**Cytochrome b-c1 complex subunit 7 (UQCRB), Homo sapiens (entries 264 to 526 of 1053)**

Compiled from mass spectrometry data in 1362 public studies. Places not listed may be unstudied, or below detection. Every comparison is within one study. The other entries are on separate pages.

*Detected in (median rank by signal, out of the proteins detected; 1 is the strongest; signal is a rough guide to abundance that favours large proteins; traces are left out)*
* pancreatic neuroendocrine neoplasm — #1100 of 7000 (1 study)
* PeTa cells — #830 of 3700 (1 study)
* iPSC-derived cardiac cells — #1100 of 6800 (1 study)
* SUM159PT cells — #1000 of 5600 (6 studies, 450 to 2300)
* liver sinusoidal endothelial cells — #1100 of 6800 (1 study)
* NCI-H1975 cells — #1200 of 7900 (1 study)
* SK-MEL-239 cells — #950 of 4700 (1 study)
* neural progenitor cells — #1000 of 5700 (5 studies, 220 to 2100)
* GP2d cells — #1100 of 6200 (1 study)
* N/TERT-1 keratinocytes — #1200 of 6900 (1 study)
* pancreatic duct-like organoids — #1000 of 5200 (2 studies, 900 to 1100)
* SIG-M5 cells — #1100 of 5800 (1 study)
* liver — #970 of 4700 (19 studies, middle half 840 to 1300)
* frontal lobe — #760 of 3000 (1 study)
* exocrine pancreas parenchyma — #700 of 2500 (1 study)
* retinal pigment epithelium — #1200 of 7100 (1 study)
* Huh7 cells (Homo sapiens with MERS coronavirus) — #1200 of 6900 (1 study)
* circulating osteoprogenitor cells — #760 of 2900 (1 study)
* BT-474 cells — #1300 of 7700 (2 studies, 880 to 1600)
* OE33 cells — #960 of 4600 (2 studies, 530 to 1400)
* 2-cell embryo — #1100 of 6100 (1 study)
* cultured cancer cells — #1300 of 8300 (1 study)
* cerebellum — #880 of 3700 (5 studies, 400 to 1600)
* KYSE-270 cells — #1300 of 8300 (1 study)
* T-REx-293 cells — #1200 of 7100 (2 studies, 890 to 1500)
* OCI-AML5 cells — #1100 of 5900 (1 study)
* A549 cells — #1100 of 6200 (26 studies, middle half 820 to 1500)
* HSC-6 cells — #820 of 3200 (1 study)
* iPSC-derived skeletal muscle cells — #500 of 1200 (1 study)
* DKFZ-BT40 cells — #1100 of 5600 (1 study)
* intracellular in epithelial cells (Pseudomonas aeruginosa with Homo sapiens) — #950 of 4200 (1 study)
* 143B cells — #990 of 4500 (1 study)
* Ramos cells — #990 of 4500 (5 studies, 640 to 2200)
* monocyte-derived macrophages — #970 of 4300 (9 studies, middle half 590 to 1300)
* EA.hy926 cells — #1300 of 7900 (2 studies, 820 to 1800)
* pancreas — #890 of 3600 (6 studies, 290 to 970)
* SCC-25 cells — #850 of 3300 (1 study)
* SNU-C5 cells — #1300 of 8000 (1 study)
* HEL cells — #1100 of 5500 (1 study)
* HSMM-C3 cells — #960 of 4100 (1 study)
* bone marrow — #930 of 3800 (2 studies, 830 to 1000)
* SNU-C5 cells (Homo sapiens with Escherichia coli) — #1400 of 9100 (1 study)
* meninges — #800 of 2800 (2 studies, 490 to 1100)
* umbilical vein endothelial cells — #1100 of 5600 (4 studies, 1000 to 3100)
* HaCaT cells — #950 of 3900 (7 studies, 79 to 1100)
* HK-2 cells (Homo sapiens with Severe acute respiratory syndrome coronavirus 2) — #1000 of 4300 (1 study)
* HepAD38 cells — #1000 of 4400 (1 study)
* tubulointerstitium — #540 of 1300 (1 study)
* A-498 cells — #1100 of 5300 (2 studies, 1000 to 1200)
* tonsil — #1100 of 5000 (1 study)
* endothelial colony forming cells — #1400 of 8300 (1 study)
* breast cell lines — #740 of 2300 (1 study)
* THP-1 cells (Homo sapiens with Mycobacterium marinum) — #840 of 3100 (1 study)
* placental villi (Homo sapiens with Zika virus) — #870 of 3200 (1 study)
* Panc-1 cells — #1200 of 5900 (7 studies, 660 to 2500)
* peripheral blood leukocytes — #980 of 4100 (1 study)
* HD-MB03 cells — #1000 of 4300 (2 studies, 470 to 1600)
* B-ALL cells — #660 of 1800 (1 study)
* SK-HEP-1 cells — #930 of 3600 (1 study)
* stratum corneum — #920 of 3500 (1 study)
* luminal progenitor cells — #1200 of 5800 (1 study)
* H460 cells — #1100 of 4800 (2 studies, 790 to 1400)
* OVCAR-8 cells — #1200 of 6000 (3 studies, 730 to 1800)
* iPSC-derived midbrain progenitor cells — #1300 of 6700 (1 study)
* kidney organoids — #970 of 3800 (2 studies, 570 to 1400)
* BE(2)-C cells — #1200 of 5400 (2 studies, 810 to 1500)
* paraganglioma — #920 of 3500 (1 study)
* aortic smooth muscle cells — #1100 of 5300 (1 study)
* HEK293T cells — #1200 of 5500 (40 studies, middle half 950 to 1600)
* chorionic villus — #410 of 680 (1 study)
* A549 cells (Homo sapiens with Severe acute respiratory syndrome coronavirus 2) — #1000 of 4100 (4 studies, 710 to 1600)
* ascending colon — #750 of 2300 (1 study)
* dermal lymphatic endothelial cells — #1100 of 4600 (1 study)
* bone marrow leukemic blasts — #740 of 2200 (1 study)
* SK-MEL-2 cells — #1300 of 6600 (1 study)
* white matter — #720 of 2000 (6 studies, 460 to 980)
* SK-N-SH cells — #930 of 3300 (1 study)
* glomerulus — #870 of 2900 (2 studies, 660 to 1100)
* anterior lens capsule — #1200 of 5500 (1 study)
* chronic lymphocytic leukemia cells — #1000 of 3800 (3 studies, 180 to 2000)
* PNT1A cells — #1200 of 5300 (1 study)
* synovial fibroblasts — #1000 of 4100 (2 studies, 670 to 1400)
* internal thoracic artery endothelial cells — #890 of 3000 (1 study)
* granulosa cells — #1000 of 4000 (4 studies, 640 to 1500)
* macrophages — #1000 of 3900 (1 study)
* 293T cells — #1200 of 5400 (2 studies, 620 to 1800)
* A549 cells (Homo sapiens with Influenza A virus) — #1400 of 7100 (4 studies, 890 to 2200)
* THP-1 cells — #1100 of 4400 (19 studies, middle half 720 to 1600)
* nasal mucosa — #1000 of 4000 (1 study)
* adipocytes — #1000 of 3700 (2 studies, 550 to 1500)
* 786-O cells — #570 of 1200 (2 studies, 86 to 1100)
* RD cells — #1500 of 7700 (2 studies, 1200 to 1700)
* germinal vesicle oocytes — #1300 of 6000 (1 study)
* Caco-2 cells — #1100 of 4500 (5 studies, 810 to 1600)
* hepatic stellate cells — #1300 of 6400 (1 study)
* NT2 cells — #1300 of 6100 (2 studies, 1100 to 1500)
* intrahepatic cholangiocarcinoma cell lines — #860 of 2700 (1 study)
* BeWo b30 cells — #1100 of 4000 (1 study)
* THP-1 macrophages — #1100 of 4000 (10 studies, middle half 640 to 1400)
* umbilical cord blood — #790 of 2200 (1 study)
* SK-N-BE(2) cells — #1400 of 6600 (2 studies, 1200 to 1600)
* epidermis — #770 of 2100 (4 studies, 360 to 1000)
* hepatocyte-like cells — #970 of 3300 (1 study)
* KGN cells — #1100 of 4100 (3 studies, 1000 to 2400)
* embryonic stem cells — #1400 of 7100 (6 studies, 690 to 2700)
* QBI-293 cells — #1400 of 7000 (1 study)
* thyroid gland — #1100 of 4000 (3 studies, 590 to 1500)
* iPSC-derived endothelial cells — #1400 of 6700 (1 study)
* K562 cells — #1300 of 5900 (22 studies, middle half 1000 to 2200)
* ML-2 cells — #1300 of 5800 (1 study)
* pancreatic tumor — #1200 of 5100 (4 studies, 840 to 1600)
* ME-1 cells — #1300 of 5800 (1 study)
* HUVEC — #1400 of 6300 (6 studies, 930 to 2500)
* SK-N-SH cells (Homo sapiens with Japanese encephalitis virus) — #980 of 3200 (1 study)
* regulatory T cells — #960 of 3100 (1 study)
* iPSC-derived astrocytes — #1400 of 6800 (4 studies, 940 to 4500)
* pancreatic cancer cell lines — #1000 of 3500 (1 study)
* platelets — #1000 of 3300 (6 studies, 800 to 1600)
* diffuse intrinsic pontine glioma cells — #890 of 2600 (1 study)
* MM.1S cells — #1300 of 5600 (8 studies, middle half 1100 to 1600)
* brainstem organoids — #960 of 3000 (1 study)
* U2OS cells — #1300 of 5400 (17 studies, middle half 830 to 2400)
* HCT116 cells — #1300 of 5300 (33 studies, middle half 1000 to 1700)
* IMR-90 cells — #1500 of 7500 (1 study)
* Huh1 cells — #1300 of 5900 (2 studies, 780 to 1900)
* A549 cells (Homo sapiens with Human adenovirus C serotype 5) — #1300 of 5600 (1 study)
* ERα-CALUX cells — #1200 of 4700 (1 study)
* naive T cells — #1300 of 5400 (1 study)
* glomeruli — #1100 of 4000 (2 studies)
* cortical organoids — #1200 of 4900 (3 studies, 840 to 2800)
* HEK293 cells — #1400 of 6000 (47 studies, middle half 920 to 1800)
* memory T cells — #1300 of 5500 (1 study)
* Calu-3 cells (Homo sapiens with Severe acute respiratory syndrome coronavirus 2) — #1500 of 7400 (4 studies, 390 to 2300)
* SK-N-SH cells (Homo sapiens with West Nile virus) — #1000 of 3200 (1 study)
* KG-1 cells — #1400 of 6000 (1 study)
* CD3+ T cells — #990 of 3100 (1 study)
* blastocyst — #1400 of 5800 (1 study)
* keratinocytes — #1200 of 4200 (5 studies, 430 to 1900)
* KG-1a cells — #1400 of 6000 (1 study)
* neural stem cells — #1600 of 8400 (2 studies, 1400 to 1900)
* HEL92.1.7 cells — #1400 of 5800 (1 study)
* spleen — #1000 of 3200 (1 study)
* PLB-985 cells — #1400 of 5900 (1 study)
* esophagus — #1000 of 3400 (5 studies, 400 to 1300)
* kidney tubular epithelial cells — #1700 of 9200 (1 study)
* RKO cells — #1400 of 5900 (7 studies, 900 to 2200)
* K029A cells — #1400 of 6300 (1 study)
* KM12SM cells — #1500 of 6700 (1 study)
* SiHa cells (Homo sapiens with Human papillomavirus type 16) — #1100 of 3900 (1 study)
* LP-1 cells — #1600 of 8100 (1 study)
* colon cancer cells — #1400 of 6100 (1 study)
* ovarian tumor — #1600 of 7300 (3 studies, 820 to 1700)
* A2780 cells — #1400 of 6100 (4 studies, 620 to 1600)
* visceral adipose tissue — #800 of 1900 (2 studies, 790 to 800)
* fibroblasts (Homo sapiens with human cytomegalovirus) — #1500 of 6600 (1 study)
* prostate tumor xenograft — #700 of 1500 (1 study)
* Flp-In T-REx 293 cells — #1700 of 8300 (1 study)
* hESC-derived organoids — #1500 of 7200 (1 study)
* Ewing sarcoma cells — #1600 of 7300 (1 study)
* A1847 cells — #1200 of 4400 (1 study)
* aortic valve — #1100 of 3800 (1 study)
* SW48 cells — #1100 of 3400 (1 study)
* iPSC-derived retinal pigment epithelium — #1600 of 7600 (1 study)
* GAMG cells — #1600 of 7000 (2 studies, 1100 to 2000)
* SW480 cells — #1500 of 6700 (8 studies, middle half 1100 to 1800)
* MRC-5 cells — #1300 of 4700 (2 studies, 1000 to 1600)
* ALL-SIL cells — #1100 of 3300 (1 study)
* NB1 cells — #1700 of 8300 (2 studies, 1500 to 1900)
* MRC-5 cells (Homo sapiens with Simian adenovirus Y25 with Severe acute respiratory syndrome coronavirus 2) — #1400 of 5900 (1 study)
* LUHMES cells — #1300 of 4700 (2 studies, 1100 to 1400)
* MCF7 and T47D cells — #1600 of 7400 (1 study)
* T cells — #1100 of 3300 (4 studies, 720 to 1500)
* ECRF24 cells — #1100 of 3300 (1 study)
* SW620 cells — #1500 of 6700 (4 studies, 1200 to 2200)
* A549 cells (Homo sapiens with Simian adenovirus Y25 with Severe acute respiratory syndrome coronavirus 2) — #1500 of 6400 (1 study)
* oral squamous cell carcinoma — #1300 of 4600 (1 study)
* colon submucosa/wall — #1000 of 3000 (1 study)
* dermal microvascular endothelial cells — #1600 of 6700 (2 studies, 1400 to 1700)
* skin mast cells — #1000 of 2900 (1 study)
* OCI-AML2 cells — #1400 of 5200 (2 studies)
* T24 cells — #1500 of 6400 (2 studies, 1200 to 1900)
* induced pluripotent stem cells — #1600 of 7300 (18 studies, middle half 1300 to 1900)
* EOL-1 cells — #1500 of 5900 (1 study)
* A375 cells — #1500 of 6000 (13 studies, middle half 1000 to 2100)
* conventional CD4+ T cells — #1000 of 3000 (1 study)
* SD-1 cells — #1500 of 5700 (1 study)
* urothelial tumoroids — #1200 of 3800 (1 study)
* IMR-32 cells — #1100 of 3200 (1 study)
* Hs 766T cells — #950 of 2400 (2 studies, 740 to 1200)
* lung tumor — #1300 of 4700 (5 studies, 500 to 2200)
* JHOC-5 cells — #1600 of 6900 (2 studies, 1400 to 1900)
* KARPAS-45 cells — #1100 of 3400 (1 study)
* Caki-2 cells — #1100 of 3300 (1 study)
* Kasumi-1 cells — #1400 of 5200 (2 studies, 1300 to 1500)
* LPS141 cells — #1600 of 6600 (1 study)
* air-liquid interface bronchial epithelial cultures (Homo sapiens with Rhinovirus C) — #860 of 1900 (1 study)
* fibroblasts — #1500 of 5700 (6 studies, 950 to 2500)
* breast — #1300 of 4200 (4 studies, 990 to 1500)
* iPSC-derived podocytes — #1100 of 3400 (1 study)
* dental pulp stem cells — #1300 of 4400 (1 study)
* WM-266-4 cells — #970 of 2500 (1 study)
* B cells — #1100 of 2900 (3 studies, 200 to 1900)
* MelJuSo cells — #1400 of 5000 (2 studies, 1300 to 1500)
* MNT-1 cells — #1500 of 5800 (2 studies, 950 to 2100)
* HT-1080 cells — #1600 of 6600 (4 studies, 650 to 4000)
* SKM-1 cells — #1500 of 6000 (1 study)
* lentoid bodies — #1900 of 8700 (1 study)
* AML blasts — #1500 of 5800 (2 studies, 740 to 2300)
* neuroblastoma cells — #1200 of 3800 (1 study)
* urothelial tumor cells — #1200 of 3700 (1 study)
* breast tumor — #1300 of 4100 (7 studies, 320 to 1500)
* renal proximal tubular epithelial cells — #1700 of 7500 (1 study)
* PL45 cells — #990 of 2500 (1 study)
* BT-549 cells — #1500 of 5900 (4 studies, 690 to 3200)
* fibroblasts (Homo sapiens with Human betaherpesvirus 5) — #1700 of 6900 (1 study)
* testis — #1500 of 5700 (1 study)
* NCI-H2030 cells — #1500 of 5600 (2 studies, 800 to 2200)
* TEX cells — #1700 of 6800 (1 study)
* H4 cells — #1400 of 5100 (1 study)
* HFF-1 cells (Homo sapiens with Human betaherpesvirus 5) — #1400 of 5100 (1 study)
* SK-OV-3 cells — #1100 of 2900 (5 studies, 170 to 2300)
* ACHN cells — #1200 of 3400 (1 study)
* U1 cells (Homo sapiens with Human immunodeficiency virus 1) — #1600 of 6400 (1 study)
* blood platelets — #1000 of 2600 (4 studies, 800 to 2300)
* H1975 cells — #1100 of 3000 (1 study)
* dermal fibroblasts — #1500 of 5300 (8 studies, middle half 1200 to 2100)
* giant cell tumor of bone cells — #1700 of 7000 (1 study)
* MDA-MB-231 cells — #1400 of 4600 (34 studies, middle half 1100 to 1600)
* colon organoids — #1200 of 3300 (3 studies, 1100 to 1800)
* sonicate fluid — #1100 of 2700 (1 study)
* skull bone marrow — #1400 of 4300 (1 study)
* adipose-derived stem cells — #1100 of 3100 (1 study)
* LX-2 cells — #1800 of 7300 (2 studies, 1500 to 2000)
* monocyte-derived dendritic cells — #950 of 2100 (1 study)
* KBM-7 cells — #1800 of 7500 (1 study)
* skin fibroblasts — #1400 of 4400 (7 studies, 180 to 2100)
* pleura — #1500 of 5500 (1 study)
* NB4 cells — #1500 of 4900 (2 studies, 1200 to 1800)
* cartilage chondrocytes — #1200 of 3100 (1 study)
* 1321N1 cells — #2200 of 11000 (1 study)
* bronchial epithelial cells — #1400 of 4600 (2 studies, 620 to 2200)
* trophectoderm-like cells — #1900 of 8600 (1 study)
* OE19 cells — #1200 of 3200 (1 study)
* U251 cells — #1500 of 5400 (3 studies, 1200 to 2200)
* SW480 and SW620 cells — #1300 of 3700 (1 study)
* HSB-2 cells — #1200 of 3300 (1 study)
* NUGC cells — #1000 of 2200 (1 study)
* WPMY-1 cells — #1200 of 3100 (1 study)
* mitral valve — #910 of 1900 (2 studies, 410 to 1400)
* epidermal keratinocytes — #1200 of 3400 (2 studies, 780 to 1700)
* iris — #1100 of 2800 (1 study)
* SUIT-2 cells — #1000 of 2300 (2 studies, 990 to 1000)
* adrenal medulla — #1000 of 2400 (1 study)
* osteoblasts — #1800 of 7100 (1 study)
* RPE1 cells — #1300 of 3800 (4 studies, 1100 to 1800)
* HFFF-TERT fibroblasts (Homo sapiens with Human betaherpesvirus 5) — #1800 of 7000 (2 studies)
* PSN1 cells — #2000 of 8900 (1 study)
* saliva — #740 of 1200 (1 study)
* terminal ileum — #840 of 1500 (1 study)
* SH-SY5Y cells — #1900 of 7500 (13 studies, middle half 1300 to 2200)
* A431/CCKBR cells — #1300 of 3500 (1 study)
* renal proximal tubular epithelial cells (Homo sapiens with BK polyomavirus) — #1900 of 7500 (1 study)
* metastatic pancreatic ductal adenocarcinoma tumor — #1800 of 7000 (1 study)